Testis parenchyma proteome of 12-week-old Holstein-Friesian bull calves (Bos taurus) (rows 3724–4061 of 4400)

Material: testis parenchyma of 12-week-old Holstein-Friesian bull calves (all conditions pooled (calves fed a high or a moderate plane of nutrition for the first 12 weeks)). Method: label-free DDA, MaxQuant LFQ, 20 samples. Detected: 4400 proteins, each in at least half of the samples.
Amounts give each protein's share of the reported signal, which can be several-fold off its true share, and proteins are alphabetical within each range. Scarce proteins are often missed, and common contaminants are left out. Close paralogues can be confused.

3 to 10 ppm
gene_name	accession	protein_name
A5PKC7	A5PKC7	Uncharacterized protein CXorf49 homolog
ABCB8	G3MYQ9	Uncharacterized protein
ABHD10	Q5E9H9	Palmitoyl-protein thioesterase ABHD10, mitochondrial
ABI3	A4FUD5	ABI3 protein
ACSF3	Q58DN7	Malonate--CoA ligase ACSF3, mitochondrial
ADPRH	Q32KR8	ADP-ribosylhydrolase ARH1
AGO1	F1MXX2	Uncharacterized protein
AKAP7	A6QLP4	AKAP7 protein
ALG5	Q2KIM7	Asparagine-linked glycosylation 5, dolichyl-phosphate beta-glucosyltransferase homolog (S. cerevisiae)
ALG9	E1BA58	Mannosyltransferase
ANK3	A7Z090	ANK3 protein
ANKRD39	Q0P5B9	Ankyrin repeat domain-containing protein 39
ANKRD54	Q1LZC5	Ankyrin repeat domain-containing protein 54
APC	F1MV51	Uncharacterized protein
APOM	F1MYX2	Uncharacterized protein
APTX	Q7YRZ2	Aprataxin
AR	F1N2B6	Uncharacterized protein
ARID4B	F1MNB5	Uncharacterized protein
ARL6	Q0IIM2	ADP-ribosylation factor-like protein 6
BCL9L	E1B8K0	Uncharacterized protein
BLOC1S3	A5PJP1	Biogenesis of lysosome-related organelles complex 1 subunit 3
BMP2K	F1MUI8	AP2-associated protein kinase 1
BNIP3	Q32KN2	BCL2/adenovirus E1B 19 kDa protein-interacting protein 3
BPHL	F1MFG7	Uncharacterized protein
BPTF	F1N3U7	Uncharacterized protein
BRAF	F1MDL4	Uncharacterized protein
BRAP	A6H716	BRAP protein
BRWD2	A6QLS8	BRWD2 protein
BUD13	A5D7I3	BUD13 homolog
C1orf27	F1N582	Protein odr-4 homolog
C20orf18	Q1JPC8	RanBP-type and C3HC4-type zinc finger containing 1
C21H15orf40	Q3ZBP8	UPF0235 protein C15orf40 homolog
C28H10ORF35	A6H794	C28H10ORF35 protein
C8orf33	Q2KID8	UPF0488 protein C8orf33 homolog
CAMSAP3	E1BPZ9	Uncharacterized protein
CAP2	F1N715	Adenylyl cyclase-associated protein
CAPN5	F1MQD1	Uncharacterized protein
CARKL	Q1JPE3	Carbohydrate kinase-like
CC2D1A	A5PKI6	CC2D1A protein
CCDC171	F1MQ32	Uncharacterized protein
CCDC22	Q1RMI8	Coiled-coil domain-containing protein 22
CCDC90B	A6QPA1	CCDC90B protein
CCM2	E1B8H2	Uncharacterized protein
CCPG1	F1MWZ1	Uncharacterized protein
CD248	E1BC38	Uncharacterized protein
CD302	A8WH74	CD302 antigen
CDIPT	Q3T103	CDP-diacylglycerol--inositol 3-phosphatidyltransferase
CDKN2C	A7MBB9	CDKN2C protein
CEP131	E1BH47	Uncharacterized protein
CFAP20	Q6B857	Cilia- and flagella-associated protein 20
CFP	Q17QC8	Complement factor properdin
CHD3	F1N544	Uncharacterized protein
CHMP1B	Q5E994	Charged multivesicular body protein 1b
CHRAC1	Q0P5E8	Chromatin accessibility complex 1
CIAO1	Q32PJ6	Probable cytosolic iron-sulfur protein assembly protein CIAO1
CLIC2	A2VE46	Chloride intracellular channel 2
CNOT10	A4IFB6	CCR4-NOT transcription complex subunit 10
CNOT7	Q3ZC01	CCR4-NOT transcription complex subunit 7
COG3	E1BGA6	Uncharacterized protein
COG5	F1N1T8	Conserved oligomeric Golgi complex subunit 5
COG6	Q3SZI7	Conserved oligomeric Golgi complex subunit 6
COMMD4	Q5E9V6	COMM domain-containing protein 4
CPOX	E1BKY9	Uncharacterized protein
CRBN	Q0P564	Protein cereblon
CRTC2	Q08E26	CREB-regulated transcription coactivator 2
CRYL1	Q8SPX7	Lambda-crystallin homolog
CSAD	E1BP41	Uncharacterized protein
CSTF1	A0JN63	Cleavage stimulation factor, 3 pre-RNA, subunit 1, 50kDa
CTIF	E1BGJ9	Uncharacterized protein
CUEDC2	Q3ZBN4	CUE domain-containing protein 2
CWF19L1	E1BG07	Uncharacterized protein
CYB5R1	Q3MHW9	NADH-cytochrome b5 reductase 1
CYBC1	Q3SZM3	Cytochrome b-245 chaperone 1
CYP2D14	Q01361	Cytochrome P450 2D14
DAB2IP	E1BB77	Uncharacterized protein
DGCR14	A6QQU2	DGCR14 protein
DGUOK	Q2KIN2	Deoxyguanosine kinase
DHPS	Q6EWQ6	Deoxyhypusine synthase
DHRS7B	Q3T0R4	Dehydrogenase/reductase SDR family member 7B
DHX16	E1BF68	Uncharacterized protein
DHX30	Q2NKY8	ATP-dependent RNA helicase DHX30
DHX36	Q05B79	ATP-dependent DNA/RNA helicase DHX36
DHX38	Q17R09	Pre-mRNA-splicing factor ATP-dependent RNA helicase PRP16
DMAC2L	P22027	ATP synthase subunit s, mitochondrial
DNAJB4	Q2KIT4	DnaJ homolog subfamily B member 4
DRG2	Q58D56	Developmentally-regulated GTP-binding protein 2
DSCR3	Q58DN0	Down syndrome critical region protein 3
DTYMK	F1MJB1	Uncharacterized protein
E1BK04	E1BK04	Nuclear receptor coactivator
E1BN74	E1BN74	Uncharacterized protein
EIF2B5	E1BPB3	Uncharacterized protein
EIF4EBP1	Q0P5A7	Eukaryotic translation initiation factor 4E-binding protein 1
EIF4EBP2	E1B7E9	Uncharacterized protein
ELAPOR2	A7E2Z9	Endosome/lysosome-associated apoptosis and autophagy regulator family member 2
ELF2	F1N599	Uncharacterized protein
ELMO2	A4FUD6	Engulfment and cell motility protein 2
ENPP6	F1N5C8	Glycerophosphocholine choline phosphodiesterase ENPP6
ENTPD5	E1BPW0	Ectonucleoside triphosphate diphosphohydrolase 5
ESF1	E1BKI4	Uncharacterized protein
EXOC5	F1MC71	Uncharacterized protein
F13B	Q2TBQ1	Coagulation factor XIII, B polypeptide
FAM120B	A6QNT4	Constitutive coactivator of peroxisome proliferator-activated receptor gamma
FAM208A	F1N2G9	Uncharacterized protein
FAM98C	E1BJ38	Uncharacterized protein
FBXO22	A5PJX0	FBXO22 protein
FBXW8	E1BGE6	Uncharacterized protein
FER	E1BNE0	Tyrosine-protein kinase
FGD5	F1MUW3	Uncharacterized protein
FHL3	Q3ZBI6	Four and a half LIM domains protein 3
FLJ10803	Q3T081	Uncharacterized protein FLJ10803
FLVCR2	E1B772	Uncharacterized protein
FNTB	P49355	Protein farnesyltransferase subunit beta
FOXK1	F1MP14	Uncharacterized protein
FUT11	E1BIT9	Uncharacterized protein
FXR2	E1B9L5	Uncharacterized protein
G3X6I0	G3X6I0	Uncharacterized protein
G3X810	G3X810	Multidrug resistance-associated protein 4
GABARAPL2	P60519	Gamma-aminobutyric acid receptor-associated protein-like 2
GALK2	F1MFK7	Uncharacterized protein
GGACT	Q0VFX9	Gamma-glutamylaminecyclotransferase
GLA	E1B725	Uncharacterized protein
GLMP	Q0P5L7	Glycosylated lysosomal membrane protein
GLT8D1	Q5E9E7	Glycosyltransferase 8 domain-containing protein 1
GNG10	Q3SZ98	Guanine nucleotide-binding protein subunit gamma
GPR107	F1MT29	Uncharacterized protein
GRAMD3	Q05B70	GRAM domain containing 3
GRSF1	A6QPB2	GRSF1 protein
GZMM	E1BP32	Uncharacterized protein
HABP4	A2VDN1	Hyaluronan binding protein 4
HAX1	Q2KIE2	HCLS1-associated protein X-1
HECTD1	E1BLD1	Uncharacterized protein
HLA-DMB	Q58DW7	MHC class II antigen
HMGN3	Q3ZBV4	High mobility group nucleosome-binding domain-containing protein 3
HS1BP3	F1MK38	Uncharacterized protein
HSD17B8	F1MD70	Uncharacterized protein
HTRA2	A0JNK3	Serine protease HTRA2, mitochondrial
IFI44	G3X7Y0	Uncharacterized protein
IFI44L	E1BF69	Uncharacterized protein
IGF2BP1	E1BKJ7	Uncharacterized protein
IGF2BP2	E1BFI4	Uncharacterized protein
IGSF8	F1MTR4	Uncharacterized protein
IL1RAP	Q0VC51	Interleukin 1 receptor accessory protein
INPP5K	A6QNM5	INPP5K protein
INTS3	E1BN70	Uncharacterized protein
ISG20L2	Q2YDK1	Interferon-stimulated 20 kDa exonuclease-like 2
ITGA1	F1MMN6	Uncharacterized protein
JAKMIP1	A6QR54	Janus kinase and microtubule-interacting protein 1
JUND	A7YY54	Transcription factor JunD
KDM1B	E1BPZ5	Uncharacterized protein
KDSR	Q2KIJ5	3-ketodihydrosphingosine reductase
KIF21A	F1MJ53	Uncharacterized protein
KLKB1	Q2KJ63	Plasma kallikrein
L3HYPDH	Q3SX04	Trans-L-3-hydroxyproline dehydratase
LCMT1	Q3T0H0	Leucine carboxyl methyltransferase 1
LENG1	Q3T0Z5	Leukocyte receptor cluster member 1 homolog
LIG1	A4IFC8	DNA ligase
LMAN2L	Q2HJD1	VIP36-like protein
LMBRD1	Q3SYY9	Lysosomal cobalamin transport escort protein LMBD1
LMF2	A1L504	Lipase maturation factor 2
LMOD1	A4IFK3	LMOD1 protein
LOC782159	G3MWY7	Uncharacterized protein
LRCH3	E1BGP1	Uncharacterized protein
LRRC57	F6Q0Z5	Uncharacterized protein
MACO1	Q2TLZ3	Macoilin
MAGI1	E1B7V9	Uncharacterized protein
MAN2C1	F1MWT0	Alpha-mannosidase
MAOB	P56560	Amine oxidase [flavin-containing] B
MAP2K4	A5PJP8	MAP2K4 protein
MAPDA	Q0VC13	N6-Methyl-AMP deaminase
MBD2	G5E683	Uncharacterized protein
MBLAC1	Q2HJB0	Metallo-beta-lactamase domain-containing protein 1
MEAF6	Q58CU0	Chromatin modification-related protein MEAF6
METTL3	F1MX80	Uncharacterized protein
MFAP4	P55918	Microfibril-associated glycoprotein 4
MGAM	G3MY87	Uncharacterized protein
MGARP	A6QLZ1	Protein MGARP
MICAL3	G3MWR8	[F-actin]-monooxygenase MICAL3
MKI67	E1BPD7	Uncharacterized protein
MOB2	F1N180	Uncharacterized protein
MON2	E1BPI7	Uncharacterized protein
MRPL19	Q2HJI0	Large ribosomal subunit protein bL19m
MRPL38	Q3ZBF3	Large ribosomal subunit protein mL38
MRPL55	P0C2B8	Large ribosomal subunit protein mL55
MRPS16	P82915	Small ribosomal subunit protein bS16m
MRPS34	P82929	Small ribosomal subunit protein mS34
MRPS35	Q2YDF6	Small ribosomal subunit protein mS35
MSL1	E1B8E9	Uncharacterized protein
MTCH1	A7YY65	MTCH1 protein
MTIF3	Q32KZ1	Translation initiation factor IF-3, mitochondrial
MTX1	Q2TBS1	Metaxin-1
MVK	Q5E9T8	Mevalonate kinase
MYO1B	A6QLD6	MYO1B protein
MYST2	Q08DP5	Histone acetyltransferase
NADK	F1MCL6	Uncharacterized protein
NAGLU	A6QM01	NAGLU protein
NCOA6	E1BND5	Uncharacterized protein
NEFH	F1MSQ6	Uncharacterized protein
NGLY1	E1BKB2	Uncharacterized protein
NIPSNAP1	F1MSQ7	Uncharacterized protein
NPTN	F6RM11	Uncharacterized protein
NRF1	A5D7S2	NRF1 protein
NSRP1	Q2KIC0	Nuclear speckle splicing regulatory protein 1
NUDT1	F1MLL8	Uncharacterized protein
NUDT15	E1B7T3	Uncharacterized protein
NUDT5	F1MMR8	Uncharacterized protein
NUMBL	F1MN40	Uncharacterized protein
NUP37	E1BD42	Uncharacterized protein
NXF1	Q1RMS5	Nuclear RNA export factor 1
NXF3	F1MPI0	Uncharacterized protein
NXN	A6QLU8	Nucleoredoxin
OXA1L	Q3SYV3	Mitochondrial inner membrane protein OXA1L
OXSM	Q0VCA7	3-oxoacyl-[acyl-carrier-protein] synthase, mitochondrial
PCK2	F1MDS3	Uncharacterized protein
PCOLCE	Q2HJB6	Procollagen C-endopeptidase enhancer
PDLIM7	Q3SX40	PDZ and LIM domain protein 7
PDZD11	Q32LE7	PDZ domain-containing protein 11
PECR	G3X6L7	Uncharacterized protein
PELO	Q58DV0	Protein pelota homolog
PHACTR4	F1MCY2	Phosphatase and actin regulator 4
PNPO	Q5E9K3	Pyridoxine-5'-phosphate oxidase
POLDIP3	A7YW33	Polymerase (DNA-directed), delta interacting protein 3
PPP1CC	P61287	Serine/threonine-protein phosphatase PP1-gamma catalytic subunit
PPP1R10	E1BF96	Uncharacterized protein
PPP1R11	A6QLP3	PPP1R11 protein
PPP6R2	G3X7E2	Uncharacterized protein
PRKAA1	F1MBG5	Non-specific serine/threonine protein kinase
PRKACA	P00517	cAMP-dependent protein kinase catalytic subunit alpha
PRKCB	P05126	Protein kinase C beta type
PROCR	Q28105	Endothelial protein C receptor
PTER	A6QLJ8	N-acetyltaurine hydrolase
PTN	P21782	Pleiotrophin
PTPRK	F1MME1	Uncharacterized protein
PYCARD	Q8HXK9	Apoptosis-associated speck-like protein containing a CARD
PYGO2	A7E348	PYGO2 protein
PYROXD2	Q3MHH6	Pyridine nucleotide-disulfide oxidoreductase domain-containing protein 2
Q0II29	Q0II29	UPF0461 protein C5orf24 homolog
Q2T9Y1	Q2T9Y1	Uncharacterized protein C3orf26 homolog
QSOX1	F1MM32	Sulfhydryl oxidase
RAB22A	F1MHP4	Uncharacterized protein
RABGEF1	O18973	Rab5 GDP/GTP exchange factor
RABGGTB	Q5E9B3	Geranylgeranyl transferase type-2 subunit beta
RALBP1	F1MPV3	Uncharacterized protein
RANGRF	Q32PE2	Ran guanine nucleotide release factor
RARRES2	Q29RS5	Retinoic acid receptor responder protein 2
RBM15	E1BFX6	Uncharacterized protein
RBM4B	Q2KIV3	RNA binding motif protein 4B
RCOR3	F1MYQ0	Uncharacterized protein
RGS3	F1MM15	Uncharacterized protein
RHBDF1	A7YWH9	Inactive rhomboid protein 1
RIOX1	A5PK74	Ribosomal oxygenase 1
RIPK1	Q3SZK6	Receptor (TNFRSF)-interacting serine-threonine kinase 1
RMDN2	Q2TBQ7	Regulator of microtubule dynamics protein 2
RNF25	Q5E9N3	E3 ubiquitin-protein ligase RNF25
RNF31	E1BMK3	Uncharacterized protein
RPP30	Q3SZ21	Ribonuclease P protein subunit p30
RPS6KA5	E1BN61	Ribosomal protein S6 kinase
RTCA	Q2HJ88	RNA 3'-terminal phosphate cyclase
SEPTIN1	A5PJU9	Septin-1
SEPTIN5	Q0VC68	Septin-5
SETD2	F1MDT8	Uncharacterized protein
SETD7	F1MUT0	Histone-lysine N-methyltransferase SETD7
SF3A2	A5PJN8	Splicing factor 3A subunit 2
SFXN3	A6QP55	Sideroflexin-3
SLC16A7	Q2EF45	Monocarboxylate transporter 2
SLC25A13	F1MX88	Uncharacterized protein
SLC7A6OS	Q1JQE2	Probable RNA polymerase II nuclear localization protein SLC7A6OS
SMAD2	Q1W668	Mothers against decapentaplegic homolog 2
SMAD4	Q1HE26	Mothers against decapentaplegic homolog 4
SNX4	A1A4L0	Sorting nexin-4
SPATS2	F1MK70	Uncharacterized protein
SPEN	F1MRK2	Uncharacterized protein
SQLE	A5D9A8	Squalene epoxidase
SRGAP2	E1BFM0	SLIT-ROBO Rho GTPase-activating protein 2
STRIP1	Q0P5J8	Striatin-interacting protein 1
SWI5	G5E6J4	Uncharacterized protein
SYPL1	A8PVV5	SYPL1 protein
TATDN1	Q148G4	Deoxyribonuclease TATDN1
TAX1BP1	Q2KJE0	Tax1-binding protein 1 homolog
TBC1D10B	F1MJZ7	Uncharacterized protein
TCAF1	A5PJN5	TRPM8 channel-associated factor 1
TCAF2	A6QLU7	TRPM8 channel-associated factor 2
TCEB3	G3N2S6	Uncharacterized protein
TDRP	F1MF67	Uncharacterized protein
TENM4	E1B7E1	Uncharacterized protein
THEM4	A1A4L1	Acyl-coenzyme A thioesterase THEM4
THEX1	Q32LA2	Three prime histone mRNA exonuclease 1
THOC1	F1MJV3	Uncharacterized protein
THOC7	Q3SZ60	THO complex subunit 7 homolog
THUMPD3	Q2T9W2	tRNA (guanine(6)-N(2))-methyltransferase THUMP3
TIMM17B	Q2HJE9	Mitochondrial import inner membrane translocase subunit Tim17-B
TIMM29	G3N3L6	Uncharacterized protein
TINAGL1	E1B9H1	Uncharacterized protein
TMCC1	A6QQA2	TMCC1 protein
TMEM106B	Q3ZC25	Transmembrane protein 106B
TMEM201	Q32PF0	Transmembrane protein 201
TMEM55B	Q17QI9	Transmembrane protein 55B
TMEM59	Q3T0Q2	Transmembrane protein 59
TNFAIP2	E1BJZ6	Uncharacterized protein
TNIP2	E1BKS3	Uncharacterized protein
TNPO3	A5D7C4	TNPO3 protein
TOE1	Q17QN2	Target of EGR1 protein 1
TPK1	Q5E9T4	Thiamine pyrophosphokinase 1
TRIM24	F1MP49	Uncharacterized protein
TRIM32	Q0VCP5	Tripartite motif-containing 32
TRMT1L	A5D7S3	tRNA (guanine(27)-N(2))-dimethyltransferase
TRMT6	Q2T9V5	tRNA (adenine(58)-N(1))-methyltransferase non-catalytic subunit TRM6
TTC28	F1MF87	Uncharacterized protein
UBAC1	Q0VBZ2	UBA domain containing 1
UBR1	E1BIW0	Uncharacterized protein
UBTD2	Q5EAE3	Ubiquitin domain-containing protein 2
UQCC1	F6RX10	Uncharacterized protein
USF1	Q6XBT4	Upstream stimulatory factor 1
USF2	F6RQY3	Uncharacterized protein
USP11	A1L506	Ubiquitin specific protease 11
UTF1	F1MEP4	Uncharacterized protein
VAMP7	Q17QI5	Vesicle-associated membrane protein 7
VPS11	F1N5Q5	Uncharacterized protein
VPS16	Q5E9L7	Vacuolar protein sorting-associated protein 16 homolog
VPS28	Q3T178	Vacuolar protein sorting-associated protein 28 homolog
VPS33B	Q2HJ18	Vacuolar protein sorting-associated protein 33B
VPS45	F1MDA6	Uncharacterized protein
WDR36	G3X6I6	Uncharacterized protein
WDR45B	F1MW27	Uncharacterized protein
WDR48	Q32PG3	WD repeat-containing protein 48
WRNIP1	F1MGL0	Uncharacterized protein
XPOT	E1B8Q8	Uncharacterized protein
YIF1A	Q3T196	Protein YIF1A
YME1L1	A6QR12	YME1L1 protein
ZBP1	E1BIH9	Uncharacterized protein
ZC2HC1A	A4FUE7	Zinc finger C2HC domain-containing protein 1A
ZCCHC3	A1A4J3	Zinc finger, CCHC domain containing 3
ZFYVE19	Q2HJ64	Zinc finger, FYVE domain containing 19
ZHX2	F1MTC3	Uncharacterized protein
ZNF644	A3KMW9	ZNF644 protein
ZNF75	Q0IIG4	Zinc finger protein 75 (D8C6)
ZNF768	E1BLD0	Uncharacterized protein
ZNF787	E1BGX5	Uncharacterized protein
ZNFX1	E1BN24	Uncharacterized protein